Germline survival defective-1 (gls-1) in Caenorhabditis elegans

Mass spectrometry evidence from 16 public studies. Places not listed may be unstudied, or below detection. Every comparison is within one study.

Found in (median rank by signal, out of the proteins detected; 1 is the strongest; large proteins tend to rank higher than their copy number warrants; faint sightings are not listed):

- gonad — rank 1000 of 2700 (1 study)
- whole animal — rank 2100 of 5000 (3 studies, 1900 to 2200)
- whole organism — rank 2400 of 4500 (5 studies, 1600 to 3300)
- young adult — rank 3100 of 5200 (2 studies, 2500 to 3600)
- whole body — rank 3200 of 5100 (3 studies, 3100 to 3300)

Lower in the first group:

- day 6 vs day 0, wild type, in insoluble protein aggregates from Caenorhabditis elegans: 2× (n=3)
- metformin (100 mM) vs untreated, in wild-type worms, in whole wild-type Caenorhabditis elegans worms grown on E. coli: 1.8× (n=3)

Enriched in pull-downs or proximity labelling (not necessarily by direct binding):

- GS::RPM-1 (wild-type or ligase-dead) pull-down vs GS::GFP pull-down, in mixed-stage Caenorhabditis elegans whole-animal lysates, GS-tag affinity purifications: 4× (n=6)